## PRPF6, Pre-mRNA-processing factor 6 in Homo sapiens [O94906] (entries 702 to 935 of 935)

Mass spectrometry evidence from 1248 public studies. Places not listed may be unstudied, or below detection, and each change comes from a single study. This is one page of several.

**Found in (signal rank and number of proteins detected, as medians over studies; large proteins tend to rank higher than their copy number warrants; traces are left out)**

- HGEK-16 gingival keratinocytes (Homo sapiens with Aggregatibacter aphrophilus with Aggregatibacter actinomycetemcomitans); #2100 of 3300 (1 study)
- jejunal enterocytes; #2800 of 6200 (1 study)
- bronchoalveolar lavage fluid; #2500 of 4600 (1 study)
- skeletal muscle; #2600 of 5100 (1 study)
- prostate tumor orthograft (Homo sapiens with Mus musculus); #2000 of 3000 (1 study)
- hepatocyte spheroids; #2200 of 3700 (1 study)
- right atrium; #2700 of 5200 (2 studies, 2100 to 3200)
- skin organoid epidermis; #3100 of 7100 (1 study)
- subcutaneous adipose tissue; #2600 of 4800 (2 studies, 1900 to 3200)
- cerebellum; #2300 of 3800 (3 studies, 940 to 2700)
- hippocampus; #2700 of 5300 (1 study)
- adipose-derived stem cells; #2100 of 3100 (1 study)
- glioblastoma tumor; #2100 of 3100 (1 study)
- stratum corneum; #2300 of 3500 (1 study)
- monocyte-derived mature dendritic cells (Homo sapiens with Human alphaherpesvirus 2); #2400 of 3900 (1 study)
- primary hepatocytes; #2800 of 5400 (2 studies, 2700 to 3000)
- mature monocyte-derived dendritic cells (Homo sapiens with human herpesvirus 1); #2400 of 3800 (1 study)
- monocyte-derived mature dendritic cells (Homo sapiens with Human alphaherpesvirus 1); #2400 of 3900 (1 study)
- mature monocyte-derived dendritic cells (Homo sapiens with human herpesvirus 2); #2400 of 3800 (1 study)
- bone marrow mesenchymal progenitor cells; #2300 of 3500 (1 study)
- myoblasts (Homo sapiens with Zika virus); #2300 of 3300 (1 study)
- teratoma; #2300 of 3400 (1 study)
- 3D bone model; #2300 of 3300 (1 study)
- jejunal mucosa; #3200 of 6400 (1 study)
- paraganglioma; #2400 of 3500 (1 study)
- cardiac fibroblasts; #2700 of 3900 (1 study)
- urinary bladder; #3000 of 4600 (1 study)
- left ventricle; #3600 of 6200 (3 studies, 3200 to 3800)
- thoracic aorta; #3800 of 6800 (1 study)
- left atrium; #3300 of 5300 (1 study)
- myocardium; #3800 of 6000 (1 study)
- 2-cell embryo; #3800 of 6100 (1 study)
- interventricular septum; #3700 of 5400 (1 study)
- sperm; #4000 of 6300 (2 studies, 2800 to 5200)
- cerebral cortex; #3800 of 5600 (3 studies, 3600 to 3800)
- germinal vesicle oocytes; #4100 of 6000 (1 study)

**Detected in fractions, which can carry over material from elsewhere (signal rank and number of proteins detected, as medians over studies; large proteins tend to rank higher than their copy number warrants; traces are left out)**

- HAP1 cells, nucleus; #70 of 2400 (1 study)
- HEK293 cells, chromatin; #110 of 4500 (1 study)
- fibroblasts, nucleus (Homo sapiens with Murine respirovirus); #140 of 6600 (1 study)
- fibroblasts, nucleus; #150 of 6600 (1 study)
- Huh7 cells, nucleus; #150 of 4200 (1 study)
- PC-3 cells, membranes; #180 of 4600 (1 study)
- REH cells, nucleus; #100 of 1400 (1 study)
- Jurkat cells, nucleus; #120 of 1900 (1 study)
- metastatic melanoma tissue, extracellular vesicles; #220 of 6000 (1 study)
- HEK293 cells, polysome fractions 11-20; #170 of 2300 (1 study)
- KBM-7 cells, chromatin; #200 of 3200 (1 study)
- HL-60 cells, nucleus; #150 of 1300 (1 study)
- HEK293F cells, nucleus; #300 of 5100 (1 study)
- RPE1 cells, chromatin; #280 of 4600 (1 study)
- foreskin fibroblasts, nucleus; #300 of 4500 (1 study)
- MDA-MB-231 cells, cell surface; #100 of 450 (1 study)
- K562 cells, NP-40-soluble fraction; #360 of 5400 (1 study)
- HEK293 cells, polysome fractions 9-10; #270 of 2900 (1 study)
- HEK293 cells, Sarkosyl-soluble fraction; #290 of 3300 (1 study)
- ARH-77 cells, cell surface; #260 of 2500 (1 study)
- retina, lysis buffer extract; #390 of 4400 (1 study)
- HEK293T cells, microsomes; #490 of 6400 (1 study)
- PNT2 cells, membranes; #350 of 3000 (1 study)
- BEAS-2B cells, nucleus; #420 of 3600 (1 study)
- HCT116 cells, nucleus; #390 of 3100 (4 studies, 89 to 820)
- U2OS cells, chromatin; #440 of 3600 (2 studies, 380 to 500)
- KOPN-8 cells, cell surface; #340 of 2100 (1 study)
- RPMI 8226 cells, cell surface; #420 of 2900 (2 studies, 260 to 570)
- engineered vascular tissue, ECM-enriched extract (guanidine); #690 of 7800 (1 study)
- HEK293 cells, nucleus; #290 of 1200 (1 study)
- U2OS cells, nucleus; #460 of 3100 (1 study)
- coronary artery endothelial cells, nucleus; #280 of 1200 (1 study)
- BEL-1 cells, cell surface; #410 of 2300 (1 study)
- BV-173 cells, cell surface; #430 of 2500 (1 study)
- MDA-MB-231 cells, nucleus; #600 of 4600 (1 study)
- kidney tubulointerstitium, extracellular matrix-enriched fraction; #350 of 1500 (1 study)
- HCT116 cells, membranes; #440 of 2400 (1 study)
- EBV B lymphoblastoid cells, cell surface; #480 of 2700 (1 study)
- fetal cortex cerebroids, insoluble extracellular matrix fraction; #470 of 2500 (1 study)
- IMR-90 cells, insoluble fraction; #800 of 7300 (1 study)
- HEK293 cells, nucleoplasm; #590 of 3700 (2 studies, 490 to 690)
- L363 cells, cell surface; #530 of 3000 (1 study)
- iPSC-derived cortical neurons, insoluble fraction; #560 of 3200 (1 study)
- AMO-1 cells, cell surface; #550 of 3000 (2 studies, 310 to 790)
- RS4;11 cells, cell surface; #520 of 2600 (1 study)
- H1299 cells, nuclear inclusions; #580 of 3300 (1 study)
- retina, RIPA buffer extract; #730 of 4600 (1 study)
- kidney organoids, cellular fraction; #700 of 4100 (1 study)
- MIA PaCa-2 cells, membranes; #540 of 2300 (1 study)
- SEM cells, cell surface; #560 of 2400 (1 study)
- SUP-B15 cells, cell surface; #580 of 2300 (1 study)
- rhabdomyosarcoma cells, membranes; #800 of 4500 (1 study)
- REH cells, cell surface; #580 of 2300 (1 study)
- Jurkat cells, extracellular vesicles; #800 of 4100 (2 studies, 460 to 1100)
- TOM-1 cells, cell surface; #610 of 2300 (1 study)
- SU-DHL-5 cells, chromatin; #760 of 3400 (1 study)
- fetal cortex cerebroids, soluble ECM fraction; #700 of 2800 (1 study)
- kidney organoids, extracellular matrix; #790 of 3500 (1 study)
- HEK293T cells, FUS droplets; #650 of 2400 (1 study)
- SH-SY5Y cells, cell surface; #650 of 2300 (1 study)
- naive pluripotent stem cells, chromatin; #1000 of 5600 (1 study)
- U2OS cells, microtubule-enriched residue; #740 of 2800 (1 study)
- MDS-L cells, nucleus; #690 of 2400 (1 study)
- 16HBE14o- cells, microvesicles; #900 of 3800 (1 study)
- T128 cells, cell surface; #770 of 2800 (1 study)
- virions (Zaire ebolavirus with Homo sapiens); #860 of 3300 (1 study)
- BLaER1 cells, chromatin; #1100 of 4800 (1 study)
- fibroblasts, organelles; #1300 of 6700 (1 study)
- HBEC34-KT cells, culture medium; #1100 of 5000 (1 study)
- Huh7 cells, cytoplasm; #1200 of 5700 (1 study)
- PC-3 cells, extracellular vesicles; #990 of 3600 (1 study)
- LAPC-4 cells, extracellular vesicles; #1300 of 5600 (1 study)
- HEK293 cells, soluble fraction; #1200 of 4300 (1 study)
- fibroblasts, organelles (Homo sapiens with Murine respirovirus); #1600 of 6700 (1 study)
- cerebral cortex, microvessels; #1700 of 6100 (1 study)
- glioblastoma cells, mitochondria-associated membranes; #2000 of 7500 (1 study)

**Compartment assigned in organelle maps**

- nucleus; U2OS cells, NCI-H1568 cells, NCI-H1975 cells, NCI-H2009 cells, NCI-H727 cells, liver, HEK293 cells, SGBS adipocytes, SGBS preadipocytes, THP-1 cells, iNeurons, HCT116 cells, CFBE41o- cells

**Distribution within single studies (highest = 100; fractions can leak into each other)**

- HL-60 cells 100, THP-1 cells 86, SIG-M5 cells 84, SD-1 cells 80, down to SKM-1 cells 48
- 2102Ep cells 100, embryonic stem cells 100, foreskin fibroblasts 38
- PNT2 cells membranes 100, Caco-2 cells membranes 39, SK-BR-3 cells membranes 36
- fractions of neural stem cells: nucleus 100, whole 49, cytosol 38
- fractions of HEK293T cells: microsomes 100, whole 61, REEP5-positive ER membrane vesicles 48
- fractions of HEK293T cells: microsomes 100, whole 53, SEC61b-positive ER membrane vesicles 40

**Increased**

- surgically resected breast tissue from patients with triple-negative breast cancer; triple-negative breast tumor vs matched adjacent non-tumor tissue: 1.6x (n=9)
- extracellular vesicles isolated from the interstitium of human colon tissue; colon tumour vs non-tumour mucosa: 2.3x (n=10)
- colorectal adenocarcinoma tissue of colorectal cancer patients vs colonic mucosa of colorectal cancer patients; colorectal adenocarcinoma vs matched benign colonic mucosa: 2x (n=15)
- esophageal biopsies from people; active eosinophilic esophagitis vs controls without active disease: 1.6x (n=15)
- microdissected parenchymal regions of pancreas from pancreatic ductal adenocarcinoma patients; neoplastic parenchyma vs histologically healthy acinar parenchyma: 1.6x (n=9)
- crude chromatin fraction of human HEK293 cells; heat shock vs control: 2.7x (n=3)
- crude chromatin fraction of human HEK293 cells; heat shock followed by recovery vs control: 2.3x (n=3)
- hepatic progenitor cells (day 9 of differentiation) derived from human embryonic stem cells; HNF4A DNA-binding domain deletion vs wild type, at day 9: 1.6x (n=4)
- polysomes isolated from human Huh7 cells; poliovirus (3 h) vs mock: 2.3x (n=3)
- small extracellular vesicles from the supernatant of human iPSC-derived astrocytes; JC polyomavirus infection (day 14) vs mock infection: 11x (n=4)
- small extracellular vesicles from the supernatant of human iPSC-derived astrocytes; JC polyomavirus infection (day 21) vs mock infection: 9x (n=4)
- small extracellular vesicles from the supernatant of human iPSC-derived astrocytes; JC polyomavirus infection (day 28) vs mock infection: quantified only in JCPyV D28 (n=4)
- liver tissue from patients with hepatocellular carcinoma; hepatocellular carcinoma tumor vs adjacent non-tumor tissue: 4.2x (n=124)
- human PANC-1 pancreatic cancer cells; PRLX-93936 (500 nM, 10 h) vs DMSO: 1.5x (n=3)
- formalin-fixed paraffin-embedded pancreas tissue from people; acinar cell carcinoma vs normal: 2.8x (n=9)
- formalin-fixed paraffin-embedded pancreas tissue from people; pancreatoblastoma vs normal: 3.1x (n=9)
- human SH-SY5Y neuroblastoma cells; retinoic acid in 10% FBS for 6 days vs undifferentiated: 1.7x (n=3)
- human SH-SY5Y neuroblastoma cells; retinoic acid then retinoic acid plus TPA in 10% FBS for 6 days vs undifferentiated: 1.8x (n=3)
- human SH-SY5Y neuroblastoma cells; retinoic acid in 3% FBS for 6 days vs undifferentiated: 1.6x (n=3)
- formalin-fixed paraffin-embedded soft tissue sarcoma tumours from patients; synovial sarcoma vs undifferentiated pleomorphic sarcoma: 1.6x (n=8)

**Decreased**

- human A1847 ovarian cancer cells; dBET6-resistant vs parental: 1.7x (n=4)
- human A1847 ovarian cancer cells; thalidomide-degrader-resistant vs parental: 1.7x (n=4)
- chromatin fraction of human BLaER1 cells; 24 h after induction vs uninduced, both DMSO vehicle: 1.9x (n=3)
- human Calu-3 cells; SARS-CoV-2 infection (24 h) vs mock: 1.3x (n=3)
- human DU145 prostate cancer cells; menadione vs untreated: 1.7x (n=4)
- human HCC827 lung adenocarcinoma cells; gefitinib-resistant HCC827/GR vs parental HCC827: 1.7x (n=3)
- human HEK293T cells; cysteine-free medium vs complete medium (24 h): 1.8x (n=4)
- human induced pluripotent stem cells undergoing hepatogenic differentiation; day 12 of hepatogenic differentiation vs day 0 undifferentiated: 2.2x (n=4)
- human induced pluripotent stem cells undergoing hepatogenic differentiation; day 12 of HC3X differentiation vs day 0 undifferentiated: 2.6x (n=4)
- human induced pluripotent stem cells undergoing hepatogenic differentiation; day 20 of HC3X differentiation vs day 0 undifferentiated: 2.5x (n=4)
- human hTERT RPE-1 retinal pigment epithelial cells; ionizing radiation-induced senescence vs proliferating cells: 2.1x (n=4)
- induced hepatocytes differentiated from human iPSCs in culture vs human induced pluripotent stem cells; induced hepatocytes vs iPSCs, both control: 1.5x (n=5)
- H9 human embryonic stem cells differentiating into induced neurons by NGN2 induction; day 1 vs day 0 of neuronal differentiation: 1.7x (n=2)
- H9 human embryonic stem cells differentiating into induced neurons by NGN2 induction; day 2 vs day 0 of neuronal differentiation: 1.9x (n=2)
- H9 human embryonic stem cells differentiating into induced neurons by NGN2 induction; day 4 vs day 0 of neuronal differentiation: 1.4x (n=2)
- H9 human embryonic stem cells differentiating into induced neurons by NGN2 induction; day 8 vs day 0 of neuronal differentiation: 1.6x (n=2)
- H9 human embryonic stem cells differentiating into induced neurons by NGN2 induction; day 10 vs day 0 of neuronal differentiation: 1.4x (n=2)
- human iPSC-derived NGN2-induced glial-free excitatory neurons (igNeurons) differentiated from iPSCs; 9 days of differentiation vs undifferentiated iPSCs: 1.6x (n=3)
- human iPSC-derived NGN2-induced glial-free excitatory neurons (igNeurons) differentiated from iPSCs; day 40 neurons vs undifferentiated iPSCs: 3.5x (n=3)
- human iPSC-derived cardiomyocytes; day 60 vs day 5 of maturation, wild type: 2.1x (n=3)
- human iPSC-derived cardiomyocytes; day 60 vs day 5 of maturation, cTnC D65A mutant: 2.1x (n=3)
- human iPSC-derived endothelial cells vs human induced pluripotent stem cells; iPSC-derived endothelial cells (day 21) vs undifferentiated iPSCs: 2.1x (n=3)
- human KOLF2.1J iPSCs differentiated into neurons in culture; day 28 of neuronal differentiation vs undifferentiated iPSCs: 1.7x (n=5)
- human Ff-I01 iPSCs differentiated into hepatocyte-like cells in 2D culture; day 21 of differentiation vs day 0 iPSCs: 1.3x (n=3)
- NP-40-soluble proteins of human K562 cells; heat shock (0 h recovery) vs mock shock: 2.3x (n=3)
- NP-40-soluble proteins of human K562 cells; heat shock (1 h recovery) vs mock shock: 1.9x (n=3)
- NP-40-soluble proteins of human K562 cells; heat shock (2 h recovery) vs mock shock: 1.9x (n=3)
- NP-40-soluble proteins of human K562 cells; heat shock (3 h recovery) vs mock shock: 1.9x (n=3)
- lysosomes isolated by Lyso-IP from human K562 CRISPRi cells (total lysosomal extract); MYLIP knockdown vs non-targeting control: 1.4x (n=3)
- lysosomes isolated by Lyso-IP from human K562 CRISPRi cells (total lysosomal extract); ATP6V1E1 knockdown vs non-targeting control: 2.2x (n=3)
- human MCF-7 breast cancer cells FACS-sorted from 3D spheroids; co-culture with neural progenitor cells vs spheroids alone: 1.5x (n=4)
- human MDA-MB-231 breast cancer cells; palbociclib (7 days) vs DMSO, in serum-containing medium: 1.7x (n=2)
- human MDA-MB-231 breast cancer cells; palbociclib (7 days) vs DMSO, serum-free medium for the last 24 h: 1.5x (n=3)
- WHO grade I meningioma tumour tissue from patients; formalin-fixed paraffin-embedded vs fresh frozen preservation: 2.1x (n=8)
- human PANC-1 pancreatic cancer cells; RMC-7977 (168 h) vs DMSO: 1.6x (n=3)
- human PaTu-8902 pancreatic cancer cells; 5 uM brequinar (7 days) vs DMSO: 1.8x (n=3)
- human ReNcell neural stem cells differentiated into neurons; day 18 vs day 0 of neuronal induction, 2D culture: 1.7x (n=2)
- human RPE1 cells arrested in G1 with palbociclib; palbociclib alone (enlarged) vs palbociclib plus Torin1 for 6 days: 1.4x (n=3)

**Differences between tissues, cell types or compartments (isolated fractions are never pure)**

- Homo sapiens; embryonal carcinoma cells vs foreskin fibroblasts: 2.8x higher (n=3)
- Homo sapiens CD4+ T cells; nucleus vs cytosol, resting cells: 7.4x higher (n=3)
- cortical brain tissue of healthy adult humans; isolated cerebral vessels vs bulk cortical tissue: 6.5x higher (n=4)
- Homo sapiens cultured cells; nucleus vs cytoplasm in mock-infected cells: 45x higher (n=4)
- Homo sapiens; embryonic stem cells vs foreskin fibroblasts: 2.6x higher (n=3)
- laser-capture microdissected formalin-fixed lung tissue from humans; epithelium overlying fibroblastic foci vs IPF alveoli: 3.6x higher (n=11)
- Homo sapiens; fibroblasts vs iPSCs: 1.4x lower (n=3)
- Homo sapiens; foreskin fibroblasts vs H9 embryonic stem cells: 1.3x lower (n=3)
- Homo sapiens; foreskin fibroblasts vs HS980 embryonic stem cells: 1.5x lower (n=3)
- Homo sapiens foreskin fibroblasts; nuclear vs cytoplasmic fraction, mock-infected: 27x higher (n=3)
- Homo sapiens HEK293F cells; nuclear fraction vs cytoplasmic fraction: 13x higher (n=4)
- human HEK293T cells expressing cleavable epitope-tagged REEP5; microsomes vs cell lysate: 1.6x higher (n=3)
- human HEK293T cells expressing cleavable epitope-tagged SEC61b; microsomes vs cell lysate: 1.7x higher (n=3)
- Homo sapiens; HUVECs vs iPSCs: 2.5x lower (n=3)
- Homo sapiens iPSC-derived cortical neurons; neurites vs somata, wild-type ZNF804A: 3.8x lower (n=5)
- extracellular vesicles from conditioned medium of human Jurkat cells; 30,000 g pellet vs 10,000 g pellet: 1.6x lower (n=3)
- extracellular vesicles from conditioned medium of human Jurkat cells; 100,000 g pellet vs 10,000 g pellet: 2.2x lower (n=3)
- sorted cells of the IDH1-mutant astrocytoma-derived line LGG275 after growth factor withdrawal; CD44-negative GLAST-negative oligodendrocyte-like cells vs CD44-positive GLAST-positive astrocyte-like cells: 1.6x higher (n=3)
- Homo sapiens; low-density vs normal-density neutrophils, both from G-CSF-treated donors: 2.5x higher (n=6)
- Homo sapiens; MCF-7 vs HEK293 cells: 1.6x higher (n=3)
- extracellular vesicles from human MDA-MB-231 breast cancer cells; MoVes vs small EVs: 2.7x lower (n=3)
- human neural stem cells; nucleus vs whole cell input: 2x higher (n=4)
- human neural stem cells; nucleus vs cytosol: 2.6x higher (n=4)
- Homo sapiens; stroma vs tumor epithelium: 2.1x higher (n=15)
- Homo sapiens; PC3 vs 22RV1 cells, both vehicle controls in full medium: 1.8x higher (n=2)
- Homo sapiens; SCC-25 cells vs HSC-6 cells: 2.6x lower (n=3)
- human SW480 colorectal cancer cells; small membrane-bound remnants vs cell lysate: quantified only in SW480 lysate (n=3)
- human SW620 colorectal cancer cells; small membrane-bound remnants vs cell lysate: quantified only in SW620 lysate (n=3)
- Homo sapiens; whole adipose tissue vs stromal vascular fraction: 1.8x lower (n=7)

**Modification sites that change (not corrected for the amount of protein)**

- K573 acetylation (O94906): human HAP1 cells; HDAC3 knockout with catalytically inactive HDAC3 vs wild type: 1.5x higher (n=3)
- K680 acetylation (O94906): human HAP1 cells; HDAC3 knockout with catalytically inactive HDAC3 vs wild type: 1.3x higher (n=3)
- S143 phosphorylation (O94906): human BT-474 cells; 10% serum (10 min) vs untreated: 3.2x lower (n=4)
- S143 phosphorylation (O94906): human cardiac myocytes (HCM) in culture; 10% serum (10 min) vs untreated: 1.8x higher (n=4)
- S143 phosphorylation (O94906): human Jurkat T cells; activation for 15 min vs unstimulated: 20x higher (n=3)
- S143 phosphorylation (O94906): human Jurkat T cells; activation for 6 h vs unstimulated: 3.3x higher (n=3)
- S143 phosphorylation (O94906): human OVCAR5 ovarian cancer cells; cisplatin for 24 h vs untreated, V5 control cells: 2.3x lower (n=4)
- S143 phosphorylation (O94906): human OVCAR5 ovarian cancer cells; cisplatin for 24 h vs untreated, V5-CT45 cells: 3x lower (n=4)
- S143 phosphorylation (O94906): human OVCAR-8 ovarian cancer cells; brigatinib (2.5 µM, 1 h) vs untreated: 2.7x lower (n=3)
- S143 phosphorylation (O94906): human OVCAR-8 ovarian cancer cells; brigatinib (2.5 µM, 24 h) vs untreated: 2.2x lower (n=3)
- S143 phosphorylation (O94906): human retinal pigment epithelial cells; USP7 inhibitor (2 h) vs untreated: 1.4x lower (n=3)
- S143 phosphorylation (O94906): human retinal pigment epithelial cells; USP7 inhibitor (4 h) vs untreated: 1.3x lower (n=2)
- S143 phosphorylation (O94906): human retinal pigment epithelial cells; okadaic acid vs untreated: 1.4x higher (n=3)
- S143 phosphorylation (O94906): human RPE-1 retinal pigment epithelial cells; kinase-dead DYRK1A(K188R)-SFB vs wild-type DYRK1A-SFB overexpression: 1.3x higher (n=4)
- S279 phosphorylation (O94906): human HaCaT cells; 10% serum (10 min) vs untreated: 5.3x higher (n=4)
- S279 phosphorylation (O94906): human PANC-1 pancreatic carcinoma cells; vvDD-IL2 vaccinia virus infection vs mock: 1.4x lower (n=4)
- T180 phosphorylation (O94906): human cardiac myocytes (HCM) in culture; 10% serum (10 min) vs untreated: 4.2x higher (n=4)
- T227 phosphorylation (O94906): human BT-474 cells; 10% serum (10 min) vs untreated: 85x lower (n=4)
- T266 phosphorylation (O94906): human OVCAR5 ovarian cancer cells; cisplatin for 24 h vs untreated, V5 control cells: 2x lower (n=4)
- T266 phosphorylation (O94906): human OVCAR5 ovarian cancer cells; cisplatin for 24 h vs untreated, V5-CT45 cells: quantified only in CT45 untreated (n=4)
- T266 phosphorylation (O94906): human PANC-1 pancreatic carcinoma cells; vvDD-IL2 vaccinia virus infection vs mock: 2.2x lower (n=4)
- T266 phosphorylation (O94906): human retinal pigment epithelial cells; USP7 inhibitor (2 h) vs untreated: 1.4x lower (n=3)
- T266 phosphorylation (O94906): human retinal pigment epithelial cells; USP7 inhibitor (4 h) vs untreated: 1.5x lower (n=2)
- T266 phosphorylation (O94906): human WTC11 induced pluripotent stem cells in pluripotency medium; hypertonic shock for 5 min vs untreated control: 8.5x lower (n=4)
- T275 phosphorylation (O94906): human PANC-1 pancreatic carcinoma cells; vvDD-IL2 vaccinia virus infection vs mock: 2x lower (n=4)
- Y214 phosphorylation (O94906): human BT-474 cells; 10% serum (10 min) vs untreated: 21x lower (n=4)
- Y222 phosphorylation (O94906): human cardiac myocytes (HCM) in culture; 10% serum (10 min) vs untreated: 1.7x higher (n=4)
- Y222 phosphorylation (O94906): human DLD-1 cells; 10% serum (10 min) vs untreated: 14x higher (n=4)